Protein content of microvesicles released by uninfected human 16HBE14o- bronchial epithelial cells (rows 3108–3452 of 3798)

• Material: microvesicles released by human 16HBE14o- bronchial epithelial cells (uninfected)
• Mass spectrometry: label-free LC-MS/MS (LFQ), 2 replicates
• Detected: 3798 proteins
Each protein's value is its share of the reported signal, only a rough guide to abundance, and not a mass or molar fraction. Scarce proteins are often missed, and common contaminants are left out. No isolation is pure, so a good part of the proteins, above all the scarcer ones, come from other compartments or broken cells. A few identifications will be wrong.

| Rank | Gene name | Share (ppm) | Found in |
| --- | --- | --- | --- |
| 3108 | FAM98A | 26 | 2/2 |
| 3109 | GOLGB1 | 26 | 2/2 |
| 3110 | RASAL2 | 26 | 2/2 |
| 3111 | CRYBG1 | 26 | 2/2 |
| 3112 | PTPA | 26 | 2/2 |
| 3113 | IBA57 | 26 | 2/2 |
| 3114 | UBE2O | 26 | 2/2 |
| 3115 | COG1 | 26 | 2/2 |
| 3116 | FMNL1 | 26 | 2/2 |
| 3117 | PTK2B | 26 | 2/2 |
| 3118 | GRHL2 | 26 | 2/2 |
| 3119 | ZNF622 | 26 | 2/2 |
| 3120 | GTPBP1 | 26 | 2/2 |
| 3121 | SNF8 | 26 | 2/2 |
| 3122 | WDR6 | 26 | 2/2 |
| 3123 | HIP1R | 26 | 2/2 |
| 3124 | RMDN3 | 26 | 2/2 |
| 3125 | AGO2 | 26 | 2/2 |
| 3126 | GALNT6 | 26 | 2/2 |
| 3127 | NELFA | 26 | 2/2 |
| 3128 | THOC6 | 26 | 2/2 |
| 3129 | PAAF1 | 26 | 2/2 |
| 3130 | TNFRSF10A | 26 | 2/2 |
| 3131 | METTL16 | 26 | 2/2 |
| 3132 | CYTH2/CYTH3/CYTH1 | 26 | 2/2 |
| 3133 | DAPP1 | 26 | 2/2 |
| 3134 | OSBPL3 | 26 | 2/2 |
| 3135 | GNPAT | 26 | 2/2 |
| 3136 | RSF1 | 26 | 2/2 |
| 3137 | INPP4A | 26 | 2/2 |
| 3138 | FUCA2 | 26 | 2/2 |
| 3139 | GTF2F2 | 26 | 2/2 |
| 3140 | CLIP1 | 26 | 2/2 |
| 3141 | SNX27 | 26 | 2/2 |
| 3142 | HAX1 | 26 | 2/2 |
| 3143 | MEST | 26 | 2/2 |
| 3144 | BMS1 | 26 | 2/2 |
| 3145 | STK26 | 26 | 2/2 |
| 3146 | GSDME | 26 | 2/2 |
| 3147 | RSL24D1 | 26 | 2/2 |
| 3148 | COMMD1 | 26 | 2/2 |
| 3149 | PACSIN3 | 26 | 2/2 |
| 3150 | FHOD1 | 26 | 2/2 |
| 3151 | AARSD1 | 26 | 2/2 |
| 3152 | NEDD1 | 26 | 2/2 |
| 3153 | VAC14 | 26 | 2/2 |
| 3154 | WASL | 26 | 2/2 |
| 3155 | TNFAIP2 | 26 | 2/2 |
| 3156 | ACOX3 | 26 | 2/2 |
| 3157 | MRPL58 | 25 | 1/2 |
| 3158 | CSNK1D/CSNK1E | 25 | 2/2 |
| 3159 | MLF2 | 25 | 2/2 |
| 3160 | ARAP1 | 25 | 2/2 |
| 3161 | MRI1 | 25 | 2/2 |
| 3162 | GNA13 | 25 | 2/2 |
| 3163 | TBL1XR1 | 25 | 2/2 |
| 3164 | ZNF598 | 25 | 2/2 |
| 3165 | MAGED2 | 25 | 2/2 |
| 3166 | VPS33B | 25 | 2/2 |
| 3167 | SENP3 | 25 | 2/2 |
| 3168 | RP2 | 25 | 2/2 |
| 3169 | UBE2K | 25 | 2/2 |
| 3170 | MAVS | 25 | 2/2 |
| 3171 | INPP5K | 25 | 2/2 |
| 3172 | NCDN | 25 | 2/2 |
| 3173 | GTSE1 | 25 | 2/2 |
| 3174 | GTF2H2C/GTF2H2 | 25 | 2/2 |
| 3175 | VPS35L | 25 | 2/2 |
| 3176 | SQLE | 25 | 2/2 |
| 3177 | MDN1 | 25 | 2/2 |
| 3178 | PEPD | 25 | 2/2 |
| 3179 | NR2C2AP | 25 | 2/2 |
| 3180 | GATAD2A | 25 | 2/2 |
| 3181 | SLC30A6 | 25 | 2/2 |
| 3182 | RAB38 | 25 | 2/2 |
| 3183 | PPFIA1 | 25 | 2/2 |
| 3184 | MAFF | 25 | 2/2 |
| 3185 | KDM3B | 25 | 2/2 |
| 3186 | IPO8 | 25 | 2/2 |
| 3187 | RABGGTB | 25 | 2/2 |
| 3188 | AGFG1 | 25 | 2/2 |
| 3189 | ZPR1 | 25 | 2/2 |
| 3190 | YRDC | 25 | 2/2 |
| 3191 | RIF1 | 25 | 2/2 |
| 3192 | PRP4K | 25 | 2/2 |
| 3193 | MFSD10 | 25 | 2/2 |
| 3194 | AFAP1 | 25 | 2/2 |
| 3195 | RMDN1 | 25 | 2/2 |
| 3196 | TOR1B | 25 | 2/2 |
| 3197 | P3H1 | 25 | 2/2 |
| 3198 | RDH14 | 25 | 2/2 |
| 3199 | BIRC5 | 24 | 2/2 |
| 3200 | DNAJB2 | 24 | 2/2 |
| 3201 | LARP4 | 24 | 2/2 |
| 3202 | TBK1 | 24 | 2/2 |
| 3203 | FBXL18 | 24 | 2/2 |
| 3204 | RAP1GDS1 | 24 | 2/2 |
| 3205 | CDS1 | 24 | 2/2 |
| 3206 | PNKD | 24 | 2/2 |
| 3207 | DTX2 | 24 | 2/2 |
| 3208 | SEC11C | 24 | 2/2 |
| 3209 | ZC3H11A | 24 | 2/2 |
| 3210 | PPP6R1 | 24 | 2/2 |
| 3211 | WFS1 | 24 | 2/2 |
| 3212 | TBPL1 | 24 | 2/2 |
| 3213 | LNPK | 24 | 2/2 |
| 3214 | MAN1B1 | 24 | 2/2 |
| 3215 | COPS7B | 24 | 2/2 |
| 3216 | MIPEP | 24 | 2/2 |
| 3217 | PITHD1 | 24 | 2/2 |
| 3218 | SERPINB9 | 24 | 2/2 |
| 3219 | SKIC3 | 24 | 2/2 |
| 3220 | SPECC1L | 24 | 2/2 |
| 3221 | TJAP1 | 24 | 2/2 |
| 3222 | MGAT2 | 24 | 2/2 |
| 3223 | IREB2 | 24 | 2/2 |
| 3224 | MRM1 | 24 | 2/2 |
| 3225 | IRF3 | 24 | 2/2 |
| 3226 | USP47 | 24 | 2/2 |
| 3227 | FBXO22 | 24 | 2/2 |
| 3228 | STARD10 | 24 | 2/2 |
| 3229 | ALG12 | 24 | 2/2 |
| 3230 | ENPP4 | 24 | 2/2 |
| 3231 | ABCB10 | 24 | 2/2 |
| 3232 | PEX11B | 24 | 1/2 |
| 3233 | ENSA | 24 | 2/2 |
| 3234 | TBCD | 24 | 2/2 |
| 3235 | LACTB2 | 24 | 2/2 |
| 3236 | IWS1 | 24 | 2/2 |
| 3237 | EML2 | 24 | 2/2 |
| 3238 | RABL6 | 24 | 2/2 |
| 3239 | NSA2 | 24 | 2/2 |
| 3240 | PNO1 | 24 | 2/2 |
| 3241 | TPMT | 24 | 2/2 |
| 3242 | MICALL1 | 24 | 2/2 |
| 3243 | SLC27A6 | 24 | 2/2 |
| 3244 | NCOA5 | 24 | 2/2 |
| 3245 | MGAT1 | 24 | 2/2 |
| 3246 | NOCT | 23 | 2/2 |
| 3247 | CETN2 | 23 | 2/2 |
| 3248 | RIPK1 | 23 | 2/2 |
| 3249 | CTTNBP2NL | 23 | 2/2 |
| 3250 | MIA2 | 23 | 2/2 |
| 3251 | TRIM56 | 23 | 2/2 |
| 3252 | HAUS4 | 23 | 2/2 |
| 3253 | AKAP12 | 23 | 2/2 |
| 3254 | WTAP | 23 | 2/2 |
| 3255 | RETSAT | 23 | 2/2 |
| 3256 | VWA3B | 23 | 2/2 |
| 3257 | OSBPL2 | 23 | 2/2 |
| 3258 | SNTB2 | 23 | 2/2 |
| 3259 | CRLF3 | 23 | 2/2 |
| 3260 | DOCK5 | 23 | 2/2 |
| 3261 | CDK9 | 23 | 2/2 |
| 3262 | SRXN1 | 23 | 2/2 |
| 3263 | NT5C3A | 23 | 2/2 |
| 3264 | MBOAT2 | 23 | 2/2 |
| 3265 | PPHLN1 | 23 | 2/2 |
| 3266 | ARMT1 | 23 | 2/2 |
| 3267 | BRAT1 | 23 | 2/2 |
| 3268 | POGZ | 23 | 2/2 |
| 3269 | PPOX | 23 | 2/2 |
| 3270 | ABCC1 | 23 | 2/2 |
| 3271 | PIGG | 23 | 2/2 |
| 3272 | APP | 23 | 2/2 |
| 3273 | SMARCC1 | 23 | 2/2 |
| 3274 | ECT2 | 23 | 2/2 |
| 3275 | MYO9B | 23 | 2/2 |
| 3276 | SKIC2 | 23 | 2/2 |
| 3277 | RMND1 | 23 | 2/2 |
| 3278 | ADGRE5 | 23 | 2/2 |
| 3279 | VEZT | 23 | 2/2 |
| 3280 | UBE3A | 23 | 2/2 |
| 3281 | UBAP2 | 23 | 2/2 |
| 3282 | ZCCHC8 | 23 | 2/2 |
| 3283 | DCTN5 | 23 | 2/2 |
| 3284 | STXBP1 | 23 | 2/2 |
| 3285 | DIAPH3 | 23 | 2/2 |
| 3286 | DNAJB6 | 23 | 2/2 |
| 3287 | GNG5/GNG5B | 23 | 1/2 |
| 3288 | BACC1 | 23 | 1/2 |
| 3289 | ZNG1F/ZNG1C/ZNG1E/… | 23 | 2/2 |
| 3290 | MAN2A1 | 22 | 2/2 |
| 3291 | DHX8 | 22 | 2/2 |
| 3292 | CERT1 | 22 | 2/2 |
| 3293 | XRCC4 | 22 | 2/2 |
| 3294 | ASCC1 | 22 | 2/2 |
| 3295 | ATP13A3 | 22 | 2/2 |
| 3296 | UNC93B1 | 22 | 2/2 |
| 3297 | NSUN5 | 22 | 2/2 |
| 3298 | SNX8 | 22 | 2/2 |
| 3299 | CDK5RAP1 | 22 | 2/2 |
| 3300 | EPS15L1 | 22 | 2/2 |
| 3301 | SEC22A | 22 | 2/2 |
| 3302 | PKP1 | 22 | 2/2 |
| 3303 | ATPAF2 | 22 | 2/2 |
| 3304 | HPF1 | 22 | 2/2 |
| 3305 | DNAH2 | 22 | 2/2 |
| 3306 | PARVA | 22 | 2/2 |
| 3307 | LEO1 | 22 | 2/2 |
| 3308 | RHOT1 | 22 | 2/2 |
| 3309 | OCRL | 22 | 2/2 |
| 3310 | CHRAC1 | 22 | 2/2 |
| 3311 | EPS15 | 22 | 2/2 |
| 3312 | UBR5 | 22 | 2/2 |
| 3313 | SUGP2 | 22 | 2/2 |
| 3314 | FLAD1 | 22 | 2/2 |
| 3315 | PAF1 | 22 | 2/2 |
| 3316 | KLHDC4 | 22 | 2/2 |
| 3317 | NUSAP1 | 22 | 2/2 |
| 3318 | JAGN1 | 22 | 1/2 |
| 3319 | PTGR1 | 22 | 2/2 |
| 3320 | RAB3B | 22 | 2/2 |
| 3321 | NOLC1 | 22 | 2/2 |
| 3322 | MED14 | 22 | 2/2 |
| 3323 | MTMR1 | 22 | 2/2 |
| 3324 | RGS10 | 22 | 2/2 |
| 3325 | PPIC | 22 | 2/2 |
| 3326 | BASP1 | 22 | 2/2 |
| 3327 | ANAPC5 | 22 | 2/2 |
| 3328 | ALG13 | 22 | 2/2 |
| 3329 | IL1A | 22 | 1/2 |
| 3330 | POGLUT3 | 22 | 2/2 |
| 3331 | EDC3 | 22 | 2/2 |
| 3332 | UBE2G1 | 22 | 2/2 |
| 3333 | DDAH1 | 22 | 1/2 |
| 3334 | NMNAT1 | 22 | 2/2 |
| 3335 | MIA3 | 22 | 2/2 |
| 3336 | VPS50 | 22 | 2/2 |
| 3337 | MACC1 | 22 | 2/2 |
| 3338 | DPP7 | 22 | 2/2 |
| 3339 | PSME4 | 22 | 2/2 |
| 3340 | PRCP | 22 | 2/2 |
| 3341 | RTN4IP1 | 22 | 2/2 |
| 3342 | PLSCR3 | 22 | 2/2 |
| 3343 | SPNS1 | 21 | 2/2 |
| 3344 | QSOX2 | 21 | 2/2 |
| 3345 | NEDD4L | 21 | 2/2 |
| 3346 | AAR2 | 21 | 2/2 |
| 3347 | TUBGCP2 | 21 | 2/2 |
| 3348 | EGLN1 | 21 | 2/2 |
| 3349 | NAT1 | 21 | 2/2 |
| 3350 | TOP3A | 21 | 2/2 |
| 3351 | VPS26C | 21 | 2/2 |
| 3352 | SMG8 | 21 | 2/2 |
| 3353 | ZDHHC20 | 21 | 2/2 |
| 3354 | CD109 | 21 | 2/2 |
| 3355 | FNTA | 21 | 2/2 |
| 3356 | USP11 | 21 | 2/2 |
| 3357 | SETD3 | 21 | 2/2 |
| 3358 | GAK | 21 | 2/2 |
| 3359 | JPT1 | 21 | 2/2 |
| 3360 | ABRAXAS2 | 21 | 2/2 |
| 3361 | AATF | 21 | 2/2 |
| 3362 | MTG1 | 21 | 2/2 |
| 3363 | TTC19 | 21 | 2/2 |
| 3364 | HSDL1 | 21 | 2/2 |
| 3365 | GMFB | 21 | 2/2 |
| 3366 | LARP4B | 21 | 2/2 |
| 3367 | RNF20 | 21 | 2/2 |
| 3368 | GGCX | 21 | 2/2 |
| 3369 | IGSF3 | 21 | 2/2 |
| 3370 | SLC30A5 | 21 | 2/2 |
| 3371 | TRMT61B | 21 | 2/2 |
| 3372 | MANBAL | 21 | 1/2 |
| 3373 | WDR44 | 21 | 2/2 |
| 3374 | IRF2BPL | 21 | 2/2 |
| 3375 | KIF21A | 21 | 2/2 |
| 3376 | NEK9 | 21 | 2/2 |
| 3377 | DUS3L | 21 | 2/2 |
| 3378 | BTAF1 | 21 | 2/2 |
| 3379 | CDC42BPB | 21 | 2/2 |
| 3380 | RIOX1 | 21 | 2/2 |
| 3381 | GCAT | 21 | 2/2 |
| 3382 | SPC25 | 21 | 2/2 |
| 3383 | NOB1 | 21 | 2/2 |
| 3384 | TMEM209 | 21 | 2/2 |
| 3385 | TOR4A | 21 | 2/2 |
| 3386 | OARD1 | 21 | 2/2 |
| 3387 | MAP7 | 20 | 2/2 |
| 3388 | TSPAN14 | 20 | 1/2 |
| 3389 | LRATD2 | 20 | 2/2 |
| 3390 | GDAP1 | 20 | 2/2 |
| 3391 | EEFSEC | 20 | 2/2 |
| 3392 | SLC12A9 | 20 | 2/2 |
| 3393 | PDPK1/PDPK2P | 20 | 2/2 |
| 3394 | NHERF2 | 20 | 2/2 |
| 3395 | TTI2 | 20 | 2/2 |
| 3396 | FBXO7 | 20 | 2/2 |
| 3397 | FKBP15 | 20 | 2/2 |
| 3398 | ERCC2 | 20 | 2/2 |
| 3399 | SLC2A3/SLC2A14 | 20 | 2/2 |
| 3400 | DTX3L | 20 | 2/2 |
| 3401 | LANCL1 | 20 | 2/2 |
| 3402 | NF1 | 20 | 2/2 |
| 3403 | CCNK | 20 | 2/2 |
| 3404 | UBE4A | 20 | 2/2 |
| 3405 | URB2 | 20 | 2/2 |
| 3406 | AMOTL2 | 20 | 2/2 |
| 3407 | RBM10 | 20 | 2/2 |
| 3408 | TRNT1 | 20 | 2/2 |
| 3409 | DCAKD | 20 | 2/2 |
| 3410 | CIAO2A | 20 | 2/2 |
| 3411 | CHTF18 | 20 | 2/2 |
| 3412 | ARSA | 20 | 2/2 |
| 3413 | ACADSB | 20 | 2/2 |
| 3414 | QTRT2 | 20 | 2/2 |
| 3415 | SLC35B1 | 20 | 2/2 |
| 3416 | PI4KA/PI4KAP2 | 20 | 2/2 |
| 3417 | ALDH16A1 | 20 | 1/2 |
| 3418 | CSTF3 | 20 | 2/2 |
| 3419 | IMUP | 20 | 1/2 |
| 3420 | ADNP | 20 | 2/2 |
| 3421 | IRF2BP1 | 20 | 2/2 |
| 3422 | MAP3K7 | 20 | 2/2 |
| 3423 | ETFDH | 20 | 2/2 |
| 3424 | LYPD3 | 20 | 2/2 |
| 3425 | MET | 20 | 2/2 |
| 3426 | DERA | 20 | 2/2 |
| 3427 | PRRC2A | 20 | 2/2 |
| 3428 | ATP6AP2 | 20 | 2/2 |
| 3429 | UTP11 | 20 | 1/2 |
| 3430 | GOLGA5 | 20 | 2/2 |
| 3431 | PLCG1 | 20 | 2/2 |
| 3432 | FRYL | 20 | 2/2 |
| 3433 | LLGL1 | 20 | 2/2 |
| 3434 | HTT | 20 | 2/2 |
| 3435 | PEX3 | 20 | 2/2 |
| 3436 | MBD3 | 19 | 2/2 |
| 3437 | XPNPEP3 | 19 | 2/2 |
| 3438 | URB1 | 19 | 2/2 |
| 3439 | RIPOR1 | 19 | 2/2 |
| 3440 | APPL1 | 19 | 2/2 |
| 3441 | IGBP1 | 19 | 2/2 |
| 3442 | SCYL2 | 19 | 2/2 |
| 3443 | TRIO | 19 | 2/2 |
| 3444 | OSBPL11 | 19 | 2/2 |
| 3445 | GSTCD | 19 | 2/2 |
| 3446 | RASA2 | 19 | 2/2 |
| 3447 | RAB2B | 19 | 2/2 |
| 3448 | INPP4B | 19 | 2/2 |
| 3449 | PLEKHA2 | 19 | 2/2 |
| 3450 | CHAF1A | 19 | 2/2 |
| 3451 | TBC1D10A | 19 | 2/2 |
| 3452 | MISP | 19 | 2/2 |